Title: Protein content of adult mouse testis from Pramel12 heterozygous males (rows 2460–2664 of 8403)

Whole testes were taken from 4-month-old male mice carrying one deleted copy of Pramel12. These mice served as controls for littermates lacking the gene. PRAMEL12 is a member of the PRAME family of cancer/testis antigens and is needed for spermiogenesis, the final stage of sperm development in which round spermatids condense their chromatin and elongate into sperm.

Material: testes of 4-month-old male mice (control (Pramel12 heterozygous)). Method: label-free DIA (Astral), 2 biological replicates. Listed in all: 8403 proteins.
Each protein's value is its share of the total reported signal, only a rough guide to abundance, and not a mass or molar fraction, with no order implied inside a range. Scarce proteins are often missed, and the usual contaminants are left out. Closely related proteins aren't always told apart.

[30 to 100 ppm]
{"symbol": "Aass", "description": "Alpha-aminoadipic semialdehyde synthase, mitochondrial"}
{"symbol": "Abhd12", "description": "Lysophosphatidylserine lipase ABHD12"}
{"symbol": "Acad11", "description": "Acyl-CoA dehydrogenase family member 11"}
{"symbol": "Ada", "description": "Adenosine deaminase"}
{"symbol": "Ado", "description": "2-aminoethanethiol dioxygenase"}
{"symbol": "Aldh4a1", "description": "Delta-1-pyrroline-5-carboxylate dehydrogenase, mitochondrial"}
{"symbol": "Amhr2", "description": "Anti-Muellerian hormone type-2 receptor"}
{"symbol": "Ankrd13a", "description": "Ankyrin repeat domain-containing protein 13A"}
{"symbol": "Ankrd49", "description": "Ankyrin repeat domain-containing protein 49"}
{"symbol": "Ano10", "description": "Anoctamin-10"}
{"symbol": "Anxa4", "description": "Annexin A4"}
{"symbol": "Ap2s1", "description": "AP-2 complex subunit sigma"}
{"symbol": "Ap3m1", "description": "AP-3 complex subunit mu-1"}
{"symbol": "Aplp2", "description": "Amyloid beta precursor like protein 2"}
{"symbol": "Appl1", "description": "DCC-interacting protein 13-alpha"}
{"symbol": "Arhgef2", "description": "Rho guanine nucleotide exchange factor 2"}
{"symbol": "Arpp19", "description": "cAMP-regulated phosphoprotein 19"}
{"symbol": "Aup1", "description": "Lipid droplet-regulating VLDL assembly factor AUP1"}
{"symbol": "Azgp1", "description": "Zinc-alpha-2-glycoprotein"}
{"symbol": "Cap2", "description": "Adenylyl cyclase-associated protein 2"}
{"symbol": "Casp6", "description": "Caspase-6"}
{"symbol": "Ccdc136", "description": "Coiled-coil domain-containing protein 136"}
{"symbol": "Ccdc54", "description": "Coiled-coil domain-containing protein 54"}
{"symbol": "Cdc42bpb", "description": "Serine/threonine-protein kinase MRCK beta"}
{"symbol": "Cdc73", "description": "Parafibromin"}
{"symbol": "Cds1", "description": "Phosphatidate cytidylyltransferase 1"}
{"symbol": "Cfap276", "description": "Cilia- and flagella-associated protein 276"}
{"symbol": "Cfh", "description": "Complement factor H"}
{"symbol": "Chmp5", "description": "Charged multivesicular body protein 5"}
{"symbol": "Chn1", "description": "N-chimaerin"}
{"symbol": "Ciao1", "description": "Probable cytosolic iron-sulfur protein assembly protein CIAO1"}
{"symbol": "Cltb", "description": "Clathrin light chain B"}
{"symbol": "Cluap1", "description": "Clusterin-associated protein 1"}
{"symbol": "Cmtm2b", "description": "CKLF-like MARVEL transmembrane domain-containing protein 2B"}
{"symbol": "Cnpy2", "description": "Protein canopy homolog 2"}
{"symbol": "Cnpy3", "description": "Protein canopy homolog 3"}
{"symbol": "Cog1", "description": "Conserved oligomeric Golgi complex subunit 1"}
{"symbol": "Cog7", "description": "Conserved oligomeric Golgi complex subunit 7"}
{"symbol": "Copg1", "description": "Coatomer subunit gamma-1"}
{"symbol": "Coro2a", "description": "Coronin-2A"}
{"symbol": "Cpsf7", "description": "Cleavage and polyadenylation specificity factor subunit 7"}
{"symbol": "Csnk1g2", "description": "Casein kinase I isoform gamma-2"}
{"symbol": "Cst3", "description": "Cystatin-C"}
{"symbol": "Cul4b", "description": "Cullin-4B"}
{"symbol": "Cwc15", "description": "Spliceosome-associated protein CWC15 homolog"}
{"symbol": "Cyp51a1", "description": "Lanosterol 14-alpha demethylase"}
{"symbol": "Dcakd", "description": "Dephospho-CoA kinase domain-containing protein"}
{"symbol": "Dctn4", "description": "Dynactin subunit 4"}
{"symbol": "Dcun1d1", "description": "DCN1-like protein 1"}
{"symbol": "Ddx21", "description": "Nucleolar RNA helicase 2"}
{"symbol": "Dip2b", "description": "Disco-interacting protein 2 homolog B"}
{"symbol": "Dnai1", "description": "Dynein axonemal intermediate chain 1"}
{"symbol": "Dnal1", "description": "Dynein axonemal light chain 1"}
{"symbol": "Dnal4", "description": "Dynein axonemal light chain 4"}
{"symbol": "Drc1", "description": "Dynein regulatory complex protein 1"}
{"symbol": "Dusp19", "description": "Dual specificity protein phosphatase 19"}
{"symbol": "Dync2li1", "description": "Cytoplasmic dynein 2 light intermediate chain 1"}
{"symbol": "Eef1e1", "description": "Eukaryotic translation elongation factor 1 epsilon-1"}
{"symbol": "Efemp1", "description": "EGF-containing fibulin-like extracellular matrix protein 1"}
{"symbol": "Efl1", "description": "Elongation factor-like GTPase 1"}
{"symbol": "Egfr", "description": "Epidermal growth factor receptor"}
{"symbol": "Entpd6", "description": "Ectonucleoside triphosphate diphosphohydrolase 6"}
{"symbol": "Eppin", "description": "Eppin"}
{"symbol": "Ermp1", "description": "Endoplasmic reticulum metallopeptidase 1"}
{"symbol": "Exoc3l1", "description": "Exocyst complex component 3-like protein"}
{"symbol": "Exosc3", "description": "Exosome complex component RRP40"}
{"symbol": "Faah", "description": "Fatty-acid amide hydrolase 1"}
{"symbol": "Faf1", "description": "FAS-associated factor 1"}
{"symbol": "Fech", "description": "Ferrochelatase, mitochondrial"}
{"symbol": "Fermt2", "description": "Fermitin family homolog 2"}
{"symbol": "Fetub", "description": "Fetuin-B"}
{"symbol": "Fkbp8", "description": "Peptidyl-prolyl cis-trans isomerase FKBP8"}
{"symbol": "Fkbp9", "description": "Peptidyl-prolyl cis-trans isomerase FKBP9"}
{"symbol": "Fn3krp", "description": "Ketosamine-3-kinase"}
{"symbol": "Fnta", "description": "Protein farnesyltransferase/geranylgeranyltransferase type-1 subunit alpha"}
{"symbol": "Gda", "description": "Guanine deaminase"}
{"symbol": "Ggn", "description": "Gametogenetin"}
{"symbol": "Gigyf2", "description": "GRB10-interacting GYF protein 2"}
{"symbol": "Gmppb", "description": "Mannose-1-phosphate guanylyltransferase catalytic subunit beta"}
{"symbol": "Gnao1", "description": "Guanine nucleotide-binding protein G(o) subunit alpha"}
{"symbol": "Golga1", "description": "Golgin subfamily A member 1"}
{"symbol": "Gtf2e1", "description": "General transcription factor IIE subunit 1"}
{"symbol": "H1-5", "description": "Histone H1.5"}
{"symbol": "Habp4", "description": "Intracellular hyaluronan-binding protein 4"}
{"symbol": "Hsd17b8", "description": "(3R)-3-hydroxyacyl-CoA dehydrogenase"}
{"symbol": "Hsdl1", "description": "Inactive hydroxysteroid dehydrogenase-like protein 1"}
{"symbol": "Hyal5", "description": "Hyaluronidase-5"}
{"symbol": "Ighv1-62-3", "description": "Ig heavy chain V region 1-62-3"}
{"symbol": "Inha", "description": "Inhibin alpha chain"}
{"symbol": "Insl6", "description": "Insulin-like peptide INSL6"}
{"symbol": "Ipo11", "description": "Importin-11"}
{"symbol": "Iws1", "description": "Protein IWS1 homolog"}
{"symbol": "KV2A7_MOUSE", "description": "Ig kappa chain V-II region 26-10"}
{"symbol": "Kyat3", "description": "Kynurenine--oxoglutarate transaminase 3"}
{"symbol": "Lamb2", "description": "Laminin subunit beta-2"}
{"symbol": "Lamtor1", "description": "Ragulator complex protein LAMTOR1"}
{"symbol": "Lemd2", "description": "LEM domain-containing protein 2"}
{"symbol": "Lima1", "description": "LIM domain and actin-binding protein 1"}
{"symbol": "Lmf2", "description": "Lipase maturation factor 2"}
{"symbol": "Lss", "description": "Lanosterol synthase"}
{"symbol": "Lyzl1", "description": "Lysozyme-like protein 1"}
{"symbol": "Lyzl4", "description": "Lysozyme-like protein 4"}
{"symbol": "M1ap", "description": "Meiosis 1 arrest protein"}
{"symbol": "Mcm6", "description": "DNA replication licensing factor MCM6"}
{"symbol": "Meak7", "description": "MTOR-associated protein MEAK7"}
{"symbol": "Mlf1", "description": "Myeloid leukemia factor 1"}
{"symbol": "Mllt10", "description": "Protein AF-10"}
{"symbol": "Mta2", "description": "Metastasis-associated protein MTA2"}
{"symbol": "Mxra7", "description": "Matrix-remodeling-associated protein 7"}
{"symbol": "Myo1c", "description": "Unconventional myosin-Ic"}
{"symbol": "Ndufa7", "description": "NADH dehydrogenase [ubiquinone] 1 alpha subcomplex subunit 7"}
{"symbol": "Ndufs6", "description": "NADH dehydrogenase [ubiquinone] iron-sulfur protein 6, mitochondrial"}
{"symbol": "Nfs1", "description": "Cysteine desulfurase"}
{"symbol": "Nipsnap3b", "description": "Protein NipSnap homolog 3B"}
{"symbol": "Nit2", "description": "Omega-amidase NIT2"}
{"symbol": "Nop58", "description": "Nucleolar protein 58"}
{"symbol": "Nt5c1b", "description": "Cytosolic 5'-nucleotidase 1B"}
{"symbol": "Nt5c3b", "description": "7-methylguanosine phosphate-specific 5'-nucleotidase"}
{"symbol": "Nt5dc1", "description": "5'-nucleotidase domain-containing protein 1"}
{"symbol": "Nudcd1", "description": "NudC domain-containing protein 1"}
{"symbol": "Nup188", "description": "Nucleoporin NUP188"}
{"symbol": "Odad4", "description": "Outer dynein arm-docking complex subunit 4"}
{"symbol": "Pdk3", "description": "[Pyruvate dehydrogenase (acetyl-transferring)] kinase isozyme 3, mitochondrial"}
{"symbol": "Pea15", "description": "Astrocytic phosphoprotein PEA-15"}
{"symbol": "Pelp1", "description": "Proline-, glutamic acid- and leucine-rich protein 1"}
{"symbol": "Pex13", "description": "Peroxisomal membrane protein PEX13"}
{"symbol": "Pi4ka", "description": "Phosphatidylinositol 4-kinase alpha"}
{"symbol": "Pigt", "description": "GPI-anchor transamidase component PIGT"}
{"symbol": "Pitrm1", "description": "Presequence protease, mitochondrial"}
{"symbol": "Plb1", "description": "Phospholipase B1, membrane-associated"}
{"symbol": "Pnn", "description": "Pinin"}
{"symbol": "Pogz", "description": "Pogo transposable element with ZNF domain"}
{"symbol": "Polr1a", "description": "DNA-directed RNA polymerase I subunit RPA1"}
{"symbol": "Ppcs", "description": "Phosphopantothenate--cysteine ligase"}
{"symbol": "Ppil6", "description": "Probable inactive peptidyl-prolyl cis-trans isomerase-like 6"}
{"symbol": "Ppp1r8", "description": "Nuclear inhibitor of protein phosphatase 1"}
{"symbol": "Ppp2r5c", "description": "Serine/threonine-protein phosphatase 2A 56 kDa regulatory subunit gamma isoform"}
{"symbol": "Prcp", "description": "Lysosomal Pro-X carboxypeptidase"}
{"symbol": "Prpf38a", "description": "Pre-mRNA-splicing factor 38A"}
{"symbol": "Prpsap1", "description": "Phosphoribosyl pyrophosphate synthase-associated protein 1"}
{"symbol": "Prss43", "description": "Serine protease 43"}
{"symbol": "Prss45", "description": "Inactive serine protease 45"}
{"symbol": "Ptpdc1", "description": "Protein tyrosine phosphatase domain-containing protein 1"}
{"symbol": "Ptpn11", "description": "Tyrosine-protein phosphatase non-receptor type 11"}
{"symbol": "Pwwp3b", "description": "PWWP domain-containing DNA repair factor 3B"}
{"symbol": "Qrich1", "description": "Transcriptional regulator QRICH1"}
{"symbol": "Ralgps2", "description": "Ras-specific guanine nucleotide-releasing factor RalGPS2"}
{"symbol": "Ranbp9", "description": "Ran-binding protein 9"}
{"symbol": "Rbm26", "description": "RNA-binding protein 26"}
{"symbol": "Rbm27", "description": "RNA-binding protein 27"}
{"symbol": "Rbm42", "description": "RNA-binding protein 42"}
{"symbol": "Rbm4b", "description": "RNA-binding protein 4B"}
{"symbol": "Rnf114", "description": "E3 ubiquitin-protein ligase RNF114"}
{"symbol": "Rpgr", "description": "X-linked retinitis pigmentosa GTPase regulator"}
{"symbol": "Rrm1", "description": "Ribonucleoside-diphosphate reductase large subunit"}
{"symbol": "Scarb2", "description": "Lysosome membrane protein 2"}
{"symbol": "Sf3b4", "description": "Splicing factor 3B subunit 4"}
{"symbol": "Slc11a2", "description": "Natural resistance-associated macrophage protein 2"}
{"symbol": "Slc31a1", "description": "High affinity copper uptake protein 1"}
{"symbol": "Smad2", "description": "Mothers against decapentaplegic homolog 2"}
{"symbol": "Smarcb1", "description": "SWI/SNF-related matrix-associated actin-dependent regulator of chromatin subfamily B member 1"}
{"symbol": "Smim8", "description": "Small integral membrane protein 8"}
{"symbol": "Smn1", "description": "Survival motor neuron protein"}
{"symbol": "Snx2", "description": "Sorting nexin-2"}
{"symbol": "Snx6", "description": "Sorting nexin-6"}
{"symbol": "Sox30", "description": "Transcription factor SOX-30"}
{"symbol": "Spag1", "description": "Sperm-associated antigen 1"}
{"symbol": "Spast", "description": "Spastin"}
{"symbol": "Spata24", "description": "Spermatogenesis-associated protein 24"}
{"symbol": "Strn4", "description": "Striatin-4"}
{"symbol": "Supv3l1", "description": "ATP-dependent RNA helicase SUPV3L1, mitochondrial"}
{"symbol": "Syce1", "description": "Synaptonemal complex central element protein 1"}
{"symbol": "Sycp2", "description": "Synaptonemal complex protein 2"}
{"symbol": "Syne2", "description": "Nesprin-2"}
{"symbol": "Synj2bp", "description": "Synaptojanin-2-binding protein"}
{"symbol": "Syvn1", "description": "E3 ubiquitin-protein ligase synoviolin"}
{"symbol": "Tbc1d9b", "description": "TBC1 domain family member 9B"}
{"symbol": "Tcea2", "description": "Transcription elongation factor A protein 2"}
{"symbol": "Tektl1", "description": "Tektin-like protein 1"}
{"symbol": "Tex29", "description": "Testis-expressed protein 29"}
{"symbol": "Tfb1m", "description": "Dimethyladenosine transferase 1, mitochondrial"}
{"symbol": "Tgfbi", "description": "Transforming growth factor-beta-induced protein ig-h3"}
{"symbol": "Tigar", "description": "Fructose-2,6-bisphosphatase TIGAR"}
{"symbol": "Tktl1", "description": "Transketolase-like protein 1"}
{"symbol": "Tmem14c", "description": "Transmembrane protein 14C"}
{"symbol": "Tomm6", "description": "Mitochondrial import receptor subunit TOM6 homolog"}
{"symbol": "Trappc1", "description": "Trafficking protein particle complex subunit 1"}
{"symbol": "Trappc6b", "description": "Trafficking protein particle complex subunit 6B"}
{"symbol": "Tssk1b", "description": "Testis-specific serine/threonine-protein kinase 1"}
{"symbol": "Tssk2", "description": "Testis-specific serine/threonine-protein kinase 2"}
{"symbol": "Txndc11", "description": "Thioredoxin domain-containing protein 11"}
{"symbol": "Ubl4a", "description": "Ubiquitin-like protein 4A"}
{"symbol": "Ubr5", "description": "E3 ubiquitin-protein ligase UBR5"}
{"symbol": "Vamp2", "description": "Vesicle-associated membrane protein 2"}
{"symbol": "Vma22", "description": "Vacuolar ATPase assembly protein VMA22"}
{"symbol": "Vps25", "description": "Vacuolar protein-sorting-associated protein 25"}
{"symbol": "Vps33a", "description": "Vacuolar protein sorting-associated protein 33A"}
{"symbol": "Vps33b", "description": "Vacuolar protein sorting-associated protein 33B"}
{"symbol": "Vps4b", "description": "Vacuolar protein sorting-associated protein 4B"}
{"symbol": "Wdr13", "description": "WD repeat-containing protein 13"}
{"symbol": "Wdr37", "description": "WD repeat-containing protein 37"}
{"symbol": "Wipf3", "description": "WAS/WASL-interacting protein family member 3"}
{"symbol": "Xpo5", "description": "Exportin-5"}
{"symbol": "Xpot", "description": "Exportin-T"}
{"symbol": "Zng1", "description": "Zinc-regulated GTPase metalloprotein activator 1"}